# LOC100380644, calcium/calmodulin-dependent protein kinase, Salmo salar

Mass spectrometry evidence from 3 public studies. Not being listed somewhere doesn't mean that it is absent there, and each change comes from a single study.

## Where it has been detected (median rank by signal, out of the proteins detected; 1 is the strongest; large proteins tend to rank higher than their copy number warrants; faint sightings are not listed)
blood serum — #170 of 440 (1 study)
cerebellum — #950 of 9300 (1 study)
blood plasma — #210 of 370 (1 study)
optic tectum — #1500 of 9400 (1 study)
telencephalon — #2100 of 9700 (1 study)
medulla oblongata — #2200 of 9100 (1 study)
pituitary gland — #3800 of 9400 (1 study)